**Phenylalanine ammonia-lyase (LOC100273579), Zea mays**

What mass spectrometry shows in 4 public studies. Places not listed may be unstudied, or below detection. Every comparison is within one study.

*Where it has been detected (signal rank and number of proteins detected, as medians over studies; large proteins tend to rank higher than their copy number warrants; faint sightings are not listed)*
• root [#610 of 1600 (4 studies, 190 to 1900)]

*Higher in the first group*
• low nitrogen (10% N) vs high nitrogen (100% N), in roots of popcorn inbred line P2 (high nitrogen use efficiency) at V6 stage: 3.3-fold (n=3)
• low nitrogen (10% N) vs high nitrogen (100% N), in roots of popcorn inbred line L80 (low nitrogen use efficiency) at V6 stage: 2.9-fold (n=3)

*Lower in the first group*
• PEG osmotic stress vs control in tolerant line, in leaves of popcorn maize seedlings of the osmotic-tolerant inbred line 1824-2: quantified only in Tolerant control (n=3)